# Uncharacterized protein (DYNC1H1), Cavia porcellus

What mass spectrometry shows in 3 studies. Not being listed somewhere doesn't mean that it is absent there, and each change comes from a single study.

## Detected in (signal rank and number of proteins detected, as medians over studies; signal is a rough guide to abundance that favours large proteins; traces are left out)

retina | #5 of 6600 (1 study)
choroid | #7 of 6700 (1 study)
sclera | #15 of 6100 (1 study)
cochlea | #68 of 1300 (1 study)

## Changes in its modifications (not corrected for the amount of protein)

S4368 phosphorylation (XP_003463142.1): aortic constriction plus isoproterenol heart failure vs sham control, in left ventricle free wall of guinea pig hearts: 1.6-fold higher (n=4)